Homo sapiens DENR (Density-regulated protein) [O43583] (entries 1 to 298 of 894)

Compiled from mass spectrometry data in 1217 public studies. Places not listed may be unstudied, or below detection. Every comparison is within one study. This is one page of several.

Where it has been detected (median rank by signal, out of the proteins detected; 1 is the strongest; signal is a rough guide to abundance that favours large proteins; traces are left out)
- LPS141 cells | rank 410 of 6600 (1 study)
- BT40 cells | rank 370 of 4600 (1 study)
- trophectoderm-like cells | rank 620 of 8600 (1 study)
- 143B cells | rank 460 of 4500 (1 study)
- KCNR cells | rank 650 of 8700 (1 study)
- choroid plexus organoids | rank 580 of 6300 (1 study)
- telencephalic organoids | rank 600 of 5900 (1 study)
- mobilized peripheral blood CD34+ cells | rank 730 of 8300 (1 study)
- leukemic stem/progenitor cells | rank 730 of 7800 (1 study)
- MAST109 cells | rank 780 of 8700 (1 study)
- NCI-H23 cells | rank 650 of 6100 (2 studies, 430 to 880)
- mammary xenograft tumor (Homo sapiens with Mus musculus) | rank 800 of 8100 (1 study)
- KM12SM cells | rank 740 of 6700 (1 study)
- pancreatic cancer cell lines | rank 540 of 3500 (1 study)
- Mast97 cells | rank 860 of 8700 (1 study)
- mammary epithelial and breast cancer cell lines | rank 610 of 4300 (1 study)
- blood serum | rank 360 of 1300 (1 study)
- NBL-S cells | rank 620 of 3900 (1 study)
- iPSC-derived dopaminergic neurons | rank 940 of 8800 (1 study)
- BEAS-2B cells | rank 510 of 2500 (3 studies, 470 to 1300)
- iPSC-derived midbrain dopaminergic neurons | rank 840 of 6800 (2 studies, 630 to 1000)
- 293T cells (Homo sapiens with Severe acute respiratory syndrome coronavirus 2) | rank 900 of 7600 (1 study)
- QBI-293 cells | rank 870 of 7000 (1 study)
- KM12C cells | rank 860 of 6800 (1 study)
- colon cancer cells | rank 820 of 6100 (1 study)
- SCC61 cells | rank 610 of 3300 (1 study)
- 1321N1 cells | rank 1100 of 11000 (1 study)
- NIH:OVCAR-3 cells | rank 750 of 4900 (1 study)
- ovary | rank 640 of 3600 (2 studies, 610 to 680)
- iPSC-derived midbrain progenitor cells | rank 880 of 6700 (1 study)
- SQ20B cells | rank 620 of 3200 (1 study)
- CaOV3 cells | rank 800 of 5000 (1 study)
- DAOY cells | rank 890 of 5900 (2 studies, 480 to 1300)
- HMy2.C1R cells | rank 1000 of 7700 (1 study)
- EBC-1 cells | rank 850 of 5000 (2 studies, 690 to 1000)
- A431 cells | rank 940 of 6200 (4 studies, 730 to 1800)
- lung endothelial cells | rank 1100 of 8500 (1 study)
- colorectal cancer organoids | rank 980 of 6300 (2 studies, 450 to 1500)
- lung microvascular endothelial cells | rank 840 of 4600 (1 study)
- VL-17A cells | rank 970 of 6100 (1 study)
- bronchoalveolar lavage fluid (Homo sapiens with Severe acute respiratory syndrome coronavirus 2) | rank 340 of 720 (1 study)
- kidney endothelial cells | rank 1200 of 8500 (1 study)
- liver endothelial cells | rank 1200 of 8400 (1 study)
- H441 cells | rank 1100 of 7600 (3 studies, 990 to 1500)
- JHOC-5 cells | rank 1100 of 6900 (2 studies, 780 to 1400)
- JSQ-3 cells | rank 740 of 3300 (1 study)
- cultured breast cell line | rank 1100 of 6900 (1 study)
- aortic smooth muscle cells | rank 940 of 5300 (1 study)
- HEK293 Flp-In cells | rank 1200 of 8400 (1 study)
- H1299 cells | rank 1100 of 7300 (3 studies, 1000 to 1400)
- brain endothelial cells | rank 1200 of 8500 (1 study)
- hippocampal graft (Homo sapiens with Mus musculus) | rank 1100 of 7600 (1 study)
- SK-OV-3 cells | rank 770 of 3400 (6 studies, 380 to 1800)
- lymphoma cell lines | rank 1300 of 9100 (1 study)
- A375R cells | rank 1000 of 5600 (1 study)
- NCI-H1975 cells | rank 1200 of 7900 (1 study)
- Flp-In 293 cells | rank 1200 of 7700 (1 study)
- blood outgrowth endothelial cells | rank 1300 of 8300 (1 study)
- cardiac endothelial cells | rank 1300 of 8400 (1 study)
- oral squamous cell carcinoma | rank 930 of 4600 (1 study)
- SK-MEL-239 cells | rank 940 of 4700 (1 study)
- ES-2 cells | rank 970 of 4800 (1 study)
- HAP1 cells | rank 1200 of 7100 (11 studies, middle half 1100 to 2100)
- EA.hy926 cells | rank 1200 of 7900 (2 studies)
- BLM cells | rank 1200 of 7700 (1 study)
- KMS-34 cells | rank 970 of 4700 (1 study)
- microglia | rank 1200 of 7200 (1 study)
- cholangiocytes | rank 1200 of 7500 (1 study)
- BxPC-3 cells | rank 830 of 3300 (3 studies, 830 to 1100)
- temporal lobe | rank 890 of 3800 (1 study)
- AC16 cells | rank 1200 of 6500 (2 studies, 920 to 1400)
- Calu-3 cells (Homo sapiens with Severe acute respiratory syndrome coronavirus 2) | rank 1300 of 7400 (3 studies, 1100 to 3000)
- K562 cells | rank 1200 of 6100 (21 studies, middle half 900 to 1500)
- NLF cells | rank 880 of 3600 (1 study)
- PSN1 cells | rank 1400 of 8900 (1 study)
- endothelial colony forming cells | rank 1300 of 8300 (1 study)
- gingival fibroblasts (Homo sapiens with Human alphaherpesvirus 1) | rank 1100 of 5200 (1 study)
- H460 cells | rank 1000 of 4800 (2 studies, 660 to 1400)
- SH-SY5Y cells | rank 1300 of 7300 (14 studies, middle half 910 to 2100)
- LN-18 cells | rank 710 of 2300 (1 study)
- double-positive cells | rank 1100 of 5800 (1 study)
- SEM cells | rank 1400 of 8100 (1 study)
- SK-MEL-2 cells | rank 1200 of 6600 (1 study)
- HEL cells | rank 1100 of 5500 (1 study)
- pancreatic cancer cells | rank 1300 of 7000 (2 studies, 1100 to 1500)
- B-ALL cells | rank 650 of 1800 (1 study)
- Ewing sarcoma xenograft tumors (Homo sapiens with Mus musculus) | rank 1100 of 5600 (1 study)
- synovial fibroblasts | rank 990 of 4100 (2 studies, 320 to 1700)
- HD-MB03 cells | rank 1000 of 4300 (2 studies, 800 to 1300)
- neurons | rank 1200 of 5800 (1 study)
- fibroblasts (Homo sapiens with human cytomegalovirus) | rank 1300 of 6600 (1 study)
- Jurkat cells | rank 1200 of 6200 (17 studies, middle half 1100 to 1300)
- neural progenitor cells | rank 1300 of 6500 (4 studies, 730 to 1500)
- chorionic villus | rank 410 of 680 (1 study)
- OMM2.5 cells | rank 920 of 3400 (1 study)
- H1688 cells | rank 740 of 2200 (1 study)
- OECM-1 cells | rank 1300 of 6700 (1 study)
- dorsolateral prefrontal cortex | rank 860 of 2800 (1 study)
- RCC4 cells | rank 1300 of 6300 (1 study)
- RMG-1 cells | rank 820 of 2500 (1 study)
- GAMG cells | rank 1400 of 7000 (2 studies, 1200 to 1500)
- exocrine pancreas | rank 1200 of 5800 (2 studies, 1200 to 1300)
- blood | rank 950 of 3400 (1 study)
- lung adenocarcinoma cells | rank 1400 of 7100 (2 studies, 1000 to 1800)
- SW620 cells | rank 1300 of 6500 (5 studies, 620 to 1700)
- skin organoid epidermis | rank 1400 of 7100 (1 study)
- OVSAHO cells | rank 1200 of 5000 (1 study)
- Panc 10.05 cells | rank 1200 of 5500 (1 study)
- HEK293 cells | rank 1300 of 5700 (50 studies, middle half 920 to 1600)
- HPAF-II cells | rank 860 of 2700 (3 studies, 830 to 1600)
- HaCaT cells (Homo sapiens with Human alphaherpesvirus 1) | rank 1300 of 5800 (1 study)
- HaCaT cells | rank 1300 of 5800 (5 studies, 1000 to 2300)
- prostate cancer cells | rank 1400 of 7100 (3 studies, 570 to 3700)
- neuroblastoma cells | rank 870 of 2700 (2 studies, 580 to 1200)
- HMEC-1 cells | rank 970 of 3300 (1 study)
- HT-1080 cells | rank 1200 of 5000 (5 studies, 890 to 1600)
- HPDE cells | rank 850 of 2500 (1 study)
- Burkitt lymphoma tumor | rank 1200 of 4900 (1 study)
- LUHMES cells | rank 1200 of 4700 (2 studies, 1000 to 1300)
- low-grade serous ovarian carcinoma cell lines | rank 1300 of 5500 (1 study)
- NT2-D1 cells | rank 1200 of 4800 (1 study)
- aortic endothelial cells | rank 1300 of 6100 (2 studies, 1200 to 1500)
- monocyte-derived macrophages | rank 1300 of 5700 (6 studies, 540 to 3300)
- Panc-1 cells | rank 1300 of 5600 (8 studies, middle half 1000 to 1400)
- HLE-B3 cells | rank 1200 of 4600 (1 study)
- KM12 cells | rank 1300 of 5500 (2 studies, 970 to 1600)
- HUVEC-CS cells | rank 1300 of 5900 (1 study)
- neural stem cells | rank 1600 of 8400 (2 studies, 1500 to 1700)
- HEK293T cells | rank 1300 of 5400 (44 studies, middle half 990 to 1700)
- U-87 MG cells | rank 1200 of 5200 (4 studies, 600 to 1400)
- SK-MEL-147 cells | rank 1600 of 8000 (1 study)
- Ramos cells | rank 1200 of 4500 (5 studies, 810 to 2200)
- Merkel cell carcinoma xenograft tumor (Homo sapiens with Mus musculus) | rank 1800 of 11000 (1 study)
- patient-derived glioblastoma cells | rank 1100 of 4100 (1 study)
- infected red blood cells (Plasmodium falciparum with Homo sapiens) | rank 770 of 1900 (1 study)
- Hs68 cells | rank 600 of 1200 (1 study)
- OV81.2 cells | rank 1500 of 7200 (1 study)
- OPM-2 cells | rank 1600 of 8100 (1 study)
- LX-2 cells | rank 1500 of 7300 (2 studies)
- induced neurons | rank 1500 of 6700 (4 studies, 880 to 1900)
- A375 cells | rank 1300 of 5600 (16 studies, middle half 1100 to 1600)
- U251 cells | rank 1300 of 5400 (3 studies, 890 to 2300)
- KURAMOCHI cells | rank 1300 of 5100 (1 study)
- skeletal muscle fibers | rank 840 of 2200 (3 studies, 390 to 1300)
- PC-3 cells | rank 1400 of 5800 (10 studies, middle half 1200 to 1700)
- A549 cells (Homo sapiens with Severe acute respiratory syndrome coronavirus 2) | rank 1400 of 6000 (2 studies)
- H1975 cells | rank 1000 of 3000 (1 study)
- astrocytes | rank 1100 of 4000 (3 studies, 920 to 3200)
- Ishikawa cells | rank 1300 of 5400 (2 studies, 920 to 1700)
- MD55A3 cells | rank 1600 of 7700 (1 study)
- NCI-H1568 cells | rank 1500 of 7200 (1 study)
- hematopoietic stem cells | rank 1100 of 3500 (1 study)
- MOLT-4 cells | rank 1400 of 5600 (2 studies, 920 to 1800)
- BeWo b30 cells | rank 1200 of 4000 (1 study)
- A549 cells | rank 1400 of 6200 (29 studies, middle half 1100 to 1800)
- kidney tubular epithelial cells | rank 1800 of 9200 (1 study)
- SW480 and SW620 cells | rank 1100 of 3700 (1 study)
- monocytes | rank 1000 of 3000 (3 studies, 850 to 1200)
- ABC-1 cells | rank 1100 of 3300 (1 study)
- HCT-15 cells | rank 1400 of 5900 (2 studies, 1000 to 1800)
- pancreatic neuroendocrine neoplasm | rank 1500 of 7000 (1 study)
- H4 cells | rank 1300 of 5100 (1 study)
- retinal pigment epithelium | rank 1600 of 7100 (1 study)
- dermal fibroblasts | rank 1400 of 5700 (9 studies, middle half 1300 to 2000)
- LS180 cells | rank 1900 of 11000 (1 study)
- Calu-3 cells | rank 1600 of 7400 (2 studies, 1100 to 2100)
- trophoblast stem cells | rank 1300 of 5200 (2 studies, 1200 to 1500)
- prostate cancer organoids | rank 1600 of 7100 (1 study)
- BE(2)-C cells | rank 1400 of 5400 (2 studies, 1300 to 1500)
- C3A cells | rank 1100 of 3400 (1 study)
- skin fibroblasts | rank 1200 of 4100 (9 studies, middle half 1100 to 1800)
- urothelial tumoroids | rank 1200 of 3800 (1 study)
- SK-N-SH cells (Homo sapiens with Severe acute respiratory syndrome coronavirus 2) | rank 1300 of 4600 (1 study)
- CD34+ hematopoietic stem/progenitor cells | rank 1600 of 7000 (1 study)
- HGEK-16 gingival keratinocytes (Homo sapiens with Aggregatibacter actinomycetemcomitans) | rank 1100 of 3300 (1 study)
- NALM-6 cells | rank 1700 of 8100 (1 study)
- SeAx cells | rank 1100 of 3500 (1 study)
- T47D cells | rank 1300 of 4800 (7 studies, 730 to 2500)
- Kasumi-1 cells | rank 1300 of 4500 (3 studies, 1200 to 2400)
- SW1463 cells | rank 1800 of 8600 (1 study)
- hESC-derived organoids | rank 1600 of 7200 (1 study)
- CD4+ T cells | rank 1700 of 7700 (3 studies, 1100 to 2200)
- MCF10A cells | rank 1400 of 5600 (9 studies, middle half 1200 to 2300)
- THP-1 macrophages | rank 1300 of 4800 (10 studies, middle half 1100 to 1700)
- MCF7 cells | rank 1300 of 4600 (30 studies, middle half 960 to 1800)
- iPSC-derived neurons | rank 1600 of 6800 (6 studies, 770 to 2900)
- CD8+ T cells | rank 890 of 2100 (3 studies, 830 to 1200)
- myoblasts | rank 1100 of 3400 (1 study)
- cortical organoids | rank 1400 of 4900 (3 studies, 1200 to 2000)
- MDA-MB-231 cells | rank 1300 of 4500 (37 studies, middle half 900 to 1600)
- AsPC-1 cells | rank 1200 of 4000 (3 studies, 1200 to 1300)
- intermediate monocytes | rank 1200 of 4100 (1 study)
- Ewing sarcoma cells | rank 1700 of 7300 (1 study)
- epidermis of skin equivalent | rank 1200 of 3700 (1 study)
- soleus muscle | rank 1300 of 4700 (2 studies, 680 to 2000)
- SK-MEL-28 cells | rank 2000 of 11000 (1 study)
- skin | rank 1300 of 4200 (6 studies, 770 to 1800)
- MEG-01 cells | rank 1700 of 7300 (2 studies, 1500 to 1800)
- HGEK-16 gingival keratinocytes (Homo sapiens with Aggregatibacter aphrophilus) | rank 1100 of 3300 (1 study)
- naive pluripotent stem cells | rank 1300 of 4300 (1 study)
- A549 cells (Homo sapiens with Influenza A virus) | rank 1600 of 7100 (4 studies, 670 to 5200)
- MIA PaCa-2 cells | rank 1400 of 5200 (12 studies, middle half 1200 to 1600)
- COR-L24 cells | rank 1800 of 8500 (1 study)
- MDA-MB-468 cells | rank 1500 of 5600 (5 studies, 1300 to 3400)
- NCM460 cells | rank 730 of 1300 (1 study)
- HCA2 fibroblasts | rank 880 of 2000 (1 study)
- 293T cells | rank 1500 of 5400 (2 studies, 940 to 2000)
- HFFF-TERT fibroblasts (Homo sapiens with human cytomegalovirus) | rank 1500 of 5800 (1 study)
- bone marrow stromal cells | rank 780 of 1600 (1 study)
- UT-7 cells | rank 1500 of 5900 (1 study)
- 22Rv1 cells | rank 1400 of 5100 (9 studies, middle half 970 to 2100)
- Huh7 cells (Homo sapiens with Severe acute respiratory syndrome coronavirus 2) | rank 1500 of 5900 (2 studies, 1400 to 1600)
- stem cell-derived islets | rank 1400 of 4700 (1 study)
- Expi293F cells | rank 1200 of 3400 (1 study)
- MUTZ-3 cells | rank 1300 of 4200 (1 study)
- colon organoids | rank 1400 of 4800 (2 studies, 1300 to 1500)
- SCC13 cells | rank 1300 of 4400 (1 study)
- Caki-1 cells | rank 1200 of 3400 (1 study)
- SW480 cells | rank 1600 of 6700 (8 studies, middle half 1300 to 2500)
- Huh7 xenograft tumor (Homo sapiens with Mus musculus) | rank 1300 of 4400 (1 study)
- LNCaP AI cells | rank 1700 of 6700 (1 study)
- LNCaP cells | rank 1600 of 6000 (7 studies, 1200 to 3000)
- pancreatic islets | rank 1400 of 4700 (3 studies, 1200 to 2200)
- ARPE-19 cells | rank 1600 of 6600 (2 studies, 1200 to 2100)
- H1792 cells | rank 1100 of 2900 (1 study)
- imBMEP-A cells | rank 1200 of 3500 (1 study)
- Caco-2 cells | rank 1400 of 4900 (6 studies, 470 to 3100)
- T cells | rank 1300 of 4000 (7 studies, 840 to 1900)
- SK-HEP-1 cells | rank 1200 of 3600 (1 study)
- BT-20 cells | rank 1900 of 8100 (1 study)
- tumor | rank 1600 of 6200 (1 study)
- myoblasts (Homo sapiens with Zika virus) | rank 1200 of 3300 (1 study)
- pancreatic tumor | rank 1900 of 8200 (2 studies)
- AMO-1 cells | rank 1300 of 3900 (2 studies, 1100 to 1500)
- CD8+ CAR-T cells | rank 1700 of 6400 (1 study)
- OKF6/TERT1 cells | rank 1300 of 4100 (1 study)
- H1944 cells | rank 1100 of 2700 (1 study)
- tear fluid | rank 1100 of 3000 (5 studies, 710 to 1500)
- BJ-5ta cells | rank 1700 of 6400 (1 study)
- Huh7 cells | rank 1800 of 7200 (9 studies, middle half 1000 to 2400)
- SUP-T1 cells | rank 1100 of 2700 (2 studies, 600 to 1600)
- OCI-AML2 cells | rank 1500 of 5200 (2 studies, 1000 to 2100)
- Caco-2 cells (Homo sapiens with Severe acute respiratory syndrome coronavirus 2) | rank 1500 of 5100 (4 studies, 1200 to 2400)
- myocardium | rank 1600 of 6000 (1 study)
- brown adipocytes | rank 1200 of 3100 (1 study)
- SW48 cells | rank 1200 of 3400 (1 study)
- NCI-H292 cells | rank 1600 of 6000 (1 study)
- HBEC3-KT cells | rank 1400 of 4600 (1 study)
- brain organoids (Homo sapiens with Oropouche virus) | rank 1500 of 5200 (1 study)
- patient-derived tumoroids | rank 1700 of 6600 (1 study)
- RS4;11 cells | rank 1600 of 5800 (1 study)
- RPTEC/TERT1 cells | rank 1200 of 3300 (2 studies, 1000 to 1500)
- adipocytes | rank 1300 of 3700 (2 studies, 1200 to 1400)
- NB4 cells | rank 1500 of 4900 (2 studies, 1400 to 1600)
- MCF7-TR cells | rank 760 of 1300 (1 study)
- bronchial epithelial cells | rank 1300 of 3700 (3 studies, 1000 to 2800)
- hTERT RPE-1 cells | rank 1800 of 7100 (3 studies, 980 to 2000)
- cardiac fibroblasts | rank 1400 of 3900 (1 study)
- RERF-LC-KJ cells | rank 1200 of 3300 (1 study)
- white matter | rank 1800 of 6900 (1 study)
- premotor cortex | rank 1300 of 3700 (1 study)
- BT-474 cells | rank 1700 of 5800 (4 studies, 1400 to 3100)
- stem cell-derived cardiomyocyte aggregates | rank 1400 of 4000 (1 study)
- cultured adipocytes | rank 1700 of 6000 (1 study)
- tumor interstitial fluid | rank 1000 of 2200 (1 study)
- HGEK-16 gingival keratinocytes | rank 1200 of 3100 (1 study)
- iPSC-derived cardiomyocytes | rank 1700 of 6200 (5 studies, 1500 to 2600)
- entorhinal cortex | rank 1500 of 4800 (1 study)
- A431/CCKBR cells | rank 1300 of 3500 (1 study)
- NCI-H660 cells | rank 2100 of 9500 (1 study)
- HGEK-16 gingival keratinocytes (Homo sapiens with Aggregatibacter aphrophilus with Aggregatibacter actinomycetemcomitans) | rank 1300 of 3300 (1 study)
- melanoma | rank 1900 of 7300 (3 studies, 1800 to 2900)
- iPSC-derived neural cells | rank 2000 of 8300 (1 study)
- bone marrow mesenchymal progenitor cells | rank 1300 of 3500 (1 study)
- pericytes (Homo sapiens with Severe acute respiratory syndrome coronavirus 2) | rank 1800 of 6500 (1 study)
- olfactory bulb | rank 1300 of 3300 (1 study)
- induced pluripotent stem cells | rank 1900 of 7700 (15 studies, middle half 1500 to 2500)
- LN-229 cells | rank 720 of 1100 (1 study)
- A549-ACE2 cells | rank 1700 of 5700 (3 studies, 1300 to 2500)
- dermal lymphatic endothelial cells | rank 1500 of 4600 (1 study)
- A549 cells (Homo sapiens with Influenza B virus) | rank 1600 of 5300 (1 study)
- CD8+ T cell clones | rank 1200 of 2800 (1 study)
- GP2d cells | rank 1700 of 6200 (1 study)
- AC16 cells (Homo sapiens with Severe acute respiratory syndrome coronavirus 2) | rank 1500 of 4400 (1 study)
- LNCaP-abl cells | rank 960 of 1900 (1 study)
- skeletal muscle | rank 1200 of 3000 (7 studies, 590 to 2400)
- NCI-H929 cells | rank 2100 of 8500 (1 study)
- H226 cells | rank 1300 of 3100 (1 study)
- THP-1 cells | rank 1600 of 5000 (16 studies, middle half 1400 to 2500)
- SK-N-BE(2)-C cells | rank 1500 of 4700 (1 study)
- perirhinal cortex | rank 1600 of 4900 (1 study)
- ovarian tumor | rank 1900 of 7300 (3 studies, 1100 to 2800)
- differentiated SH-SY5Y cells | rank 820 of 1300 (1 study)
- nasal epithelium ALI culture (Homo sapiens with Severe acute respiratory syndrome coronavirus 2) | rank 1500 of 4300 (1 study)
- OVCAR-8 cells | rank 1700 of 6000 (3 studies, 1400 to 2200)
- U2OS cells | rank 1600 of 5200 (18 studies, middle half 1100 to 2100)
- reticulocytes | rank 770 of 1200 (1 study)
- SK-N-BE(2) cells | rank 1800 of 6600 (2 studies, 1200 to 2400)